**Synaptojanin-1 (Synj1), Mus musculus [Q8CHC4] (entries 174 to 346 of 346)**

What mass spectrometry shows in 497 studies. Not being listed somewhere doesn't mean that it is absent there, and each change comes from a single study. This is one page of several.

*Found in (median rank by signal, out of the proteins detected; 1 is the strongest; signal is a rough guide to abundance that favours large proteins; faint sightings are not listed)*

* T cells	no. 3600 of 6800 (2 studies, 3200 to 4000)
* calvaria	no. 3000 of 4600 (1 study)
* LLC cells	no. 3300 of 5500 (1 study)
* Hepa 1-6 cells	no. 3900 of 7800 (1 study)
* right ventricle	no. 3100 of 5000 (2 studies, 3100 to 3200)
* kidney tubules	no. 3600 of 6600 (1 study)
* kidney	no. 3700 of 6700 (11 studies, middle half 3200 to 3900)
* activated CD4+ T cells	no. 3100 of 4600 (2 studies, 3100 to 3200)
* BV-2 cells	no. 3600 of 6200 (3 studies, 3100 to 4900)
* brown adipose tissue	no. 3200 of 4700 (3 studies, 1600 to 4900)
* BMA3.1A7 cells	no. 3500 of 5500 (1 study)
* Hoxb8 progenitor cells	no. 3200 of 4800 (1 study)
* ML-1 cells	no. 3900 of 7000 (1 study)
* cytotoxic T cells	no. 3900 of 6700 (4 studies, 3200 to 4200)
* Ba/F3 cells	no. 3500 of 5300 (2 studies, 3300 to 3800)
* subcutaneous white adipose tissue	no. 3800 of 6100 (3 studies, 2800 to 4700)
* thymus	no. 4400 of 7900 (2 studies, 4200 to 4600)
* visceral adipose tissue	no. 4600 of 8700 (1 study)
* J774A.1 cells	no. 3800 of 5900 (1 study)
* γδT17 cells	no. 3900 of 6100 (1 study)
* somites	no. 4300 of 7500 (1 study)
* stomach	no. 4300 of 7400 (2 studies, 3400 to 5200)
* jejunum	no. 4400 of 7600 (2 studies, 3400 to 5300)
* subcutaneous adipose tissue	no. 4600 of 8700 (1 study)
* C2C12 cells	no. 3900 of 6100 (2 studies, 3300 to 4500)
* bone marrow inflammatory monocytes	no. 4100 of 6700 (1 study)
* hepatoma cells	no. 4800 of 8600 (1 study)
* thoracic aorta	no. 4700 of 7900 (1 study)
* embryonic stem cells	no. 4400 of 7200 (5 studies, 1800 to 5600)
* E0771 cells	no. 4100 of 6000 (1 study)
* NIH-3T3 cells	no. 4300 of 6800 (2 studies, 3900 to 4700)
* hepatocytes	no. 4700 of 7700 (2 studies, 3900 to 5400)
* cardiac outflow tract	no. 4200 of 6200 (1 study)
* adipose tissue	no. 4500 of 6500 (1 study)
* pancreas	no. 5000 of 7900 (1 study)
* anterior presomitic mesoderm	no. 4900 of 7500 (1 study)
* mammary xenograft tumor (Homo sapiens with Mus musculus)	no. 5300 of 8100 (1 study)
* MIN6 cells	no. 5700 of 8300 (1 study)

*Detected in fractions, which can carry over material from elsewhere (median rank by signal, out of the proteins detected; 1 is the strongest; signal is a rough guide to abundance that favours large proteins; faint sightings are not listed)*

* hippocampus, cytosol	no. 66 of 7800 (1 study)
* cerebral cortex, cytosol	no. 73 of 8200 (1 study)
* cerebral cortex, synaptosomes	no. 100 of 6400 (2 studies, 96 to 110)
* cerebral cortex, synaptic fraction	no. 67 of 1700 (1 study)
* cerebral cortex, synaptoneurosomes	no. 150 of 5500 (2 studies, 67 to 240)
* brain, membranes	no. 140 of 3700 (4 studies, 90 to 520)
* brain, synaptoneurosomes	no. 160 of 4300 (1 study)
* forebrain, integral membranes	no. 130 of 1900 (1 study)
* brain, synaptic vesicles	no. 160 of 3100 (1 study)
* striatum, synaptosomes	no. 270 of 7800 (1 study)
* synaptosomes	no. 170 of 2300 (2 studies, 170 to 180)
* striatum synaptosomes, synaptosomes	no. 180 of 2500 (1 study)
* hippocampus, FACS-sorted mossy fiber synaptosomes	no. 200 of 2400 (1 study)
* hippocampus, P2 membrane fraction	no. 220 of 2900 (1 study)
* brain, extracellular vesicles	no. 170 of 1300 (3 studies, 140 to 250)
* hippocampus, synaptosomes	no. 300 of 3900 (6 studies, 78 to 670)
* brain, synaptosomes	no. 210 of 1800 (1 study)
* spinal cord, insoluble fraction	no. 340 of 3800 (1 study)
* retina photoreceptor segments, photoreceptor segments	no. 330 of 3000 (1 study)
* brain, mitochondria	no. 320 of 2400 (3 studies, 290 to 510)
* brain, amyloid plaques	no. 170 of 610 (1 study)
* cortical neuron neurites, neurites	no. 490 of 4500 (1 study)
* striatum, synaptic membranes	no. 380 of 2700 (2 studies, 370 to 380)
* brain and spinal cord, myelin	no. 530 of 4400 (1 study)
* striatum, synaptic mitochondria	no. 270 of 1000 (1 study)
* inferior colliculus, synaptosome-enriched P2 fraction	no. 590 of 4700 (1 study)
* prefrontal cortex, synaptic membranes	no. 470 of 3100 (1 study)
* retina outer nuclear layer, outer nuclear layer	no. 490 of 3200 (1 study)
* hippocampus, soluble fraction	no. 340 of 1500 (1 study)
* hippocampus, synaptic membranes	no. 480 of 2900 (1 study)
* retina, membranes	no. 590 of 4200 (1 study)
* cerebellum, synaptic membranes	no. 520 of 3000 (1 study)
* hippocampus, autophagic vesicles	no. 430 of 1800 (1 study)
* cortical neurons, membranes	no. 450 of 1900 (1 study)
* cortical neuron soma, soma	no. 830 of 5800 (1 study)
* frontal cortex, synaptosomes	no. 600 of 3000 (1 study)
* brain, myelin	no. 460 of 1600 (1 study)
* heart left ventricle, soluble fraction	no. 1300 of 5500 (1 study)
* lung, nuclear extract	no. 1800 of 7400 (1 study)
* bone marrow, cytoplasm	no. 2000 of 7300 (1 study)

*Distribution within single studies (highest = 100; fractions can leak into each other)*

* glomerular endothelial cells 100, podocytes 41, mesangial cells 19
* telencephalon 100, cerebellum 88, spleen 56, lung 52, down to liver 30
* brain 100, kidney 10, liver 9
* 4-cell embryo 100, late 1-cell embryo 99, late 2-cell embryo 94, MII oocytes 92, down to blastocyst 42
* cultured microglia 100, microglia 32, BV-2 cells 18
* brain 100, liver 22, kidney 19
* brain 100, spleen 9, bone marrow 8, lung 8, down to kidney 4
* dorsal spinal cord 100, sciatic nerve 42, dorsal root ganglion 33, paw skin 32

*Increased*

* brain of C57BL/6J mice; 4 weeks vs 1 week of age: 2.5x (n=9)
* mouse EPP2 pancreatic cancer cells with doxycycline-induced Cas9; Ctu1 knockout vs control, both with 50 nM rapamycin: 1.7x (n=5)
* mouse EPP2 pancreatic cancer cells with doxycycline-induced Cas9; Elp3 knockout vs control, both with 50 nM rapamycin: 1.6x (n=5)
* neutrophils differentiated from mouse Hoxb8 cells for 4 days vs mouse Hoxb8 cell-derived progenitors, before differentiation; day 4 neutrophils vs day 0 progenitors, control cells: 7.9x (n=3)
* immortalized bone-marrow-derived macrophages from mice; Pam3CSK4 (100 ng/mL, 6 h) vs untreated: 1.6x (n=3)
* immortalized bone-marrow-derived macrophages from mice; Pam3CSK4 priming then transfected Kdo2-lipid A vs untreated: 2.4x (n=3)
* immortalized bone-marrow-derived macrophages from mice; Pam3CSK4 priming then transfected lipid IVa vs untreated: 1.7x (n=3)
* macrophages differentiated in culture from mouse Hoxb8 progenitors with M-CSF; poly(I:C) (10 µg/ml, 24 h) vs untrained: 1.5x (n=4)
* MutuDC dendritic cell line from mouse; CpG vs mock: 1.6x (n=3)
* neocortex lysate of CD-1 mice; E15.5 vs E14: 2.2x (n=3)
* neocortex lysate of CD-1 mice; P0 vs E17: 1.9x (n=3)
* oocytes isolated from mouse ovaries; postnatal day 5 vs day 2: 2.9x (n=6)
* sorted blood reticulocytes of mice; Maea conditional knockout (Vav1-Cre) vs wild type: 1.4x (n=2)
* sciatic nerve of C57BL/6J mice; 14-week-old vs 4-week-old females: 1.5x (n=3)
* sorted male germ cells from mouse testis; zygotene vs leptotene spermatocytes: 1.7x (n=3)

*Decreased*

* primary B cells from mouse lymph nodes, activated in culture; LPS + IL-4 stimulation vs naive: 2x (n=3)
* primary B cells from mouse lymph nodes; activated vs naive: 1.6x (n=3)
* CD19+ B cells sorted from lymph nodes of adult C57BL/6 mice; LPS and IL-4 (24 h) vs naive: 2.1x (n=3)
* B cells purified from lymph nodes of adult C57BL/6 mice; anti-CD40 (40 h) vs naive: 1.5x (n=3)
* B cells purified from lymph nodes of adult C57BL/6 mice; anti-CD40 + IL-4 (40 h) vs naive: 1.8x (n=3)
* B cells purified from lymph nodes of adult C57BL/6 mice; anti-IgM (40 h) vs naive: 2.2x (n=3)
* B cells purified from lymph nodes of adult C57BL/6 mice; anti-IgM + anti-CD40 (40 h) vs naive: 2.9x (n=3); this study has 2 more such comparisons
* blastocysts from C57BL/6J female x PWK/PhJ male mice, cultured in vitro from 8-cell embryos vs full-grown oocytes of C57BL/6J female mice; blastocyst vs full-grown oocyte: 12x (n=2)
* single pre-implantation mouse embryos; FOXO inhibitor vs none, both with L-carnitine under mTOR inhibitor for 5 days: 1.9x (n=5)
* EpCAM+ colonic epithelial cells sorted from distal colon of C57BL/6 mice; wild-type C. rodentium-attached cells (6 dpi) vs uninfected: 1.6x (n=3)
* EpCAM+ colonic epithelial cells sorted from distal colon of C57BL/6 mice; CRM12 C. rodentium-attached cells (6 dpi) vs uninfected: 1.6x (n=3)
* mouse embryonic fibroblasts and early iPSC colonies during reprogramming with Yamanaka factors; CYLD-deficient vs wild-type, day 4 of reprogramming: 1.5x (n=3)
* mouse embryonic stem cells (E14TG2a) differentiated towards epiblast-like cells; 48 h of epiblast-like cell induction vs untreated: 1.7x (n=4)
* mouse E14Tg2a embryonic stem cells; 2iL to serum/LIF for 3 days vs 2iL: quantified only in 2iL ground state (n=3)
* oocyte-like cells (mini-oocytes) induced in culture from mouse embryonic stem cells vs fully grown oocytes collected from ovaries of mice; 8F mini-oocytes (day 21) vs in vivo fully grown oocytes: 1.5x (n=3)

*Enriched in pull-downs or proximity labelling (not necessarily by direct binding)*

* brain tissue of wild-type and R6/2 Huntington's disease model mice, co-immunoprecipitation; anti-RBM5 mouse antibody pull-down vs no-antibody control, R6/2 model: quantified only in HD RBM5 mouse Ab (n=4)
* pull-downs with anti-gephyrin or control binders from cortex and hippocampus lysates of adult C57BL/6J mice vs pull-downs with control IgG from cortex and hippocampus lysates of adult C57BL/6J mice; anti-gephyrin antibody 3B11 pull-down vs control IgG pull-down: 4.2x (n=3, technical repeats)
* streptavidin pull-downs of TurboID-biotinylated proteins from hippocampus-cortex of adult C57BL/6J mice expressing TurboID in neurons after 5 days of biotin in drinking water; BIN1 isoform 1-TurboID vs cytosolic TurboID proximity labeling: 3.5x (n=9)
* streptavidin pull-downs of biotinylated proteins from mouse im-PSC-C2 pancreatic fibroblasts; BirA*-LPP proximity labelling vs BirA* alone: quantified only in LPP bait (n=3)
* streptavidin pull-downs of biotinylated proteins from mouse im-PSC-C2 pancreatic fibroblasts; BirA*-ponsin proximity labelling vs BirA* alone: 2.5x (n=3)
* streptavidin pull-downs of biotinylated proteins from mouse im-PSC-C2 pancreatic fibroblasts; BirA*-p130Cas proximity labelling vs BirA* alone: 2.1x (n=3)
* streptavidin pull-downs from medial forebrain bundle of adult mice with APEX2 expressed in dopaminergic neurons; APEX2 labeling vs APEX2-negative control: 3.9x (n=4)
* streptavidin pull-downs of TurboID-biotinylated proteins from mouse N2a neuroblastoma cells stably expressing TurboID, labelled with 50 µM biotin for 30 min; BIN1 isoform 1-TurboID vs cytosolic TurboID proximity labeling: 4.3x (n=3)
* streptavidin pull-downs from plantar paw skin of adult mice fed biotin water; Advillin-Cre TurboID vs Cre-negative control, both given biotin water: quantified only in TurboID peripheral terminals (n=9)
* streptavidin pull-downs from striatum of adult mice with APEX2 expressed in dopaminergic neurons; APEX2 labeling vs APEX2-negative control: 22x (n=4)
* streptavidin pull-downs from ventral midbrain of adult mice with APEX2 expressed in dopaminergic neurons; APEX2 labeling vs APEX2-negative control: 3.9x (n=4)

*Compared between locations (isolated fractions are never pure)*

* Mus musculus bone marrow monocytes; CD11b-high vs CD11b-low precursors, both from control mice: 1.6x higher (n=4)
* Mus musculus; brain capillary fraction vs whole brain lysate: 4.5x lower (n=4)
* Mus musculus; isolated brain endothelial cells vs full brain tissue: 13x lower (n=4)
* Mus musculus; GFP-positive interneurons vs GFP-negative cells, both sham: 1.5x lower (n=6)
* Mus musculus; dentate gyrus granule cells vs CA pyramidal cells: 1.7x lower (n=2)
* Mus musculus; dorsal spinal cord vs dorsal root ganglia: 3x higher (n=6)
* Mus musculus; kidney vs brain: 9.7x lower (n=2)
* Mus musculus; kidney vs brain: 5.4x lower (n=2)
* Mus musculus; liver vs brain: 11x lower (n=2)
* Mus musculus; liver vs brain: 4.6x lower (n=2)
* Mus musculus nuclear extract; lung vs liver, ZT7: 1.7x higher (n=3)
* Mus musculus; mesangial cells vs endothelial cells: 4.6x lower (n=5)
* Mus musculus; podocytes vs endothelial cells: 2.5x lower (n=5)
* Mus musculus; outer nuclear layer vs photoreceptor segments, in control mice: 1.8x lower (n=6)
* heart tissue of mice; right atrium vs right ventricle: 1.5x higher (n=3)

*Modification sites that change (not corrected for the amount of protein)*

* S1049 phosphorylation (Q8CHC4): cultured hippocampal neurons from mouse embryos (DIV21); high KCl (56 mM, 5 min) vs low KCl (5.6 mM, 5 min): 1.4x lower (n=4)
* S1049+S1053 phosphorylation (Q8CHC4): hippocampus of 4-week-old mice; TrkC D240A;D242A knock-in vs wild type: 1.4x higher (n=4)
* S1053 phosphorylation (Q8CHC4): mouse 3T3-L1 adipocytes differentiated in culture; LY2090314 (100 nM, 20 min) vs DMSO: 2.1x higher (n=4)
* S1053 phosphorylation (Q8CHC4): hippocampus of 4-week-old mice; TrkC D240A;D242A knock-in vs wild type: 1.4x higher (n=4)
* S1073 phosphorylation (Q8CHC4): cultured hippocampal neurons from mouse embryos (DIV21); high KCl (56 mM, 5 min) vs low KCl (5.6 mM, 5 min): 1.8x lower (n=4)
* S1084 phosphorylation (Q8CHC4): mouse embryonic stem cells (E14TG2a) differentiated towards epiblast-like cells; 72 h of epiblast-like cell induction vs untreated: 6.2x lower (n=4)
* S1131 phosphorylation (Q8CHC4): cortex of 4-6 week-old mice; TrkC D240A;D242A knock-in vs wild type: 1.7x lower (n=4)
* S1131 phosphorylation (Q8CHC4): cultured hippocampal neurons from mouse embryos (DIV21); high KCl (56 mM, 5 min) vs low KCl (5.6 mM, 5 min): 2.1x lower (n=4)
* S1147 phosphorylation (Q8CHC4): cultured hippocampal neurons from mouse embryos (DIV21); high KCl (56 mM, 5 min) vs low KCl (5.6 mM, 5 min): 1.8x lower (n=4)
* S1147 phosphorylation (Q8CHC4): hippocampus of 4-week-old mice; TrkC D240A;D242A knock-in vs wild type: 1.5x higher (n=4)
* S1160 phosphorylation (Q8CHC4): cultured hippocampal neurons from mouse embryos (DIV21); high KCl (56 mM, 5 min) vs low KCl (5.6 mM, 5 min): 1.5x lower (n=4)
* S1160 phosphorylation (Q8CHC4): hippocampus of 4-week-old mice; TrkC D240A;D242A knock-in vs wild type: 1.3x higher (n=4)
* S1175 phosphorylation (Q8CHC4): mouse 3T3-L1 adipocytes differentiated in culture; dexamethasone vs untreated, both insulin-stimulated: 1.7x higher (n=4)
* S1175 phosphorylation (Q8CHC4): mouse Ba/F3 pro-B cells expressing JAK2; JAK2 V617F vs wild-type JAK2, both untreated: 2x lower (n=4)
* S1175 phosphorylation (Q8CHC4): mouse Ba/F3 cells expressing FLT3-ITD with the insertion in the juxtamembrane domain; quizartinib (24 h) vs untreated: 2.7x higher (n=4)
* S1175 phosphorylation (Q8CHC4): brain (anterior left hemisphere) of mice; P301S (PS19) tauopathy model vs wild type: 2.8x higher (n=4)
* S1175 phosphorylation (Q8CHC4): mouse embryonic stem cells (E14TG2a) differentiated towards epiblast-like cells; 72 h of epiblast-like cell induction vs untreated: 4.3x lower (n=4)
* S1175 phosphorylation (Q8CHC4): Erk1-knockout, Erk2-null mouse embryonic stem cells expressing analogue-sensitive Erk2 Q103A and inducible cRAF-ErT2; 4OHT induction of cRAF-ErT2 (2 h) vs non-induced, both with DMSO: 1.5x lower (n=3)
* S1175 phosphorylation (Q8CHC4): cultured hippocampal neurons from mouse embryos (DIV21); high KCl (56 mM, 5 min) vs low KCl (5.6 mM, 5 min): 1.3x lower (n=4)
* S1175 phosphorylation (Q8CHC4): mouse NMuMG mammary epithelial cells stably expressing the indicated construct; Fgfr2 lacking exon 18 overexpression vs GFP: 1.6x lower (n=4)
* S1175 phosphorylation (Q8CHC4): mouse NMuMG mammary epithelial cells stably expressing the indicated construct; Fgfr2 lacking exon 18 vs full-length Fgfr2: 1.6x lower (n=4)
* S1215 phosphorylation (UID20826): mouse IB10 embryonic stem cells; 0.1 Gy X-rays vs unirradiated, 0.5 h after irradiation: 2.2x lower (n=6)
* S1350 phosphorylation (Q8CHC4): Erk1-knockout, Erk2-null mouse embryonic stem cells expressing analogue-sensitive Erk2 Q103A and inducible cRAF-ErT2; 4OHT induction of cRAF-ErT2 (2 h) vs non-induced, both with DMSO: 1.8x higher (n=3)
* S1350 phosphorylation (Q8CHC4): Erk1-knockout, Erk2-null mouse embryonic stem cells expressing analogue-sensitive Erk2 Q103A and inducible cRAF-ErT2; 1-NM-PP1 vs DMSO pretreatment, both with 4OHT induction: 1.6x lower (n=3)
* S1350 phosphorylation (Q8CHC4): cultured hippocampal neurons from mouse embryos (DIV21); high KCl (56 mM, 5 min) vs low KCl (5.6 mM, 5 min): 1.8x lower (n=4)
* S830 phosphorylation (Q8CHC4): cultured hippocampal neurons from mouse embryos (DIV21); high KCl (56 mM, 5 min) vs low KCl (5.6 mM, 5 min): 2.2x higher (n=4)
* T1048 phosphorylation (Q8CHC4): mouse Ba/F3 pro-B cells expressing JAK2; ruxolitinib and EPO vs EPO alone, wild-type JAK2: 2.9x higher (n=4)
* T1048 phosphorylation (Q8CHC4): cultured hippocampal neurons from mouse embryos (DIV21); high KCl (56 mM, 5 min) vs low KCl (5.6 mM, 5 min): 1.4x lower (n=4)
* T1489 phosphorylation (Q8CHC4): hippocampus of 4-week-old mice; TrkC D240A;D242A knock-in vs wild type: 1.5x higher (n=4)
* Y1188 phosphorylation (Q8CHC4): mouse 3T3-L1 adipocytes differentiated in culture; dexamethasone vs untreated, both insulin-stimulated: 1.6x higher (n=4)
* Y1188 phosphorylation (Q8CHC4): mouse 3T3-L1 adipocytes differentiated in culture; TNF vs untreated, both unstimulated: 3.1x lower (n=4)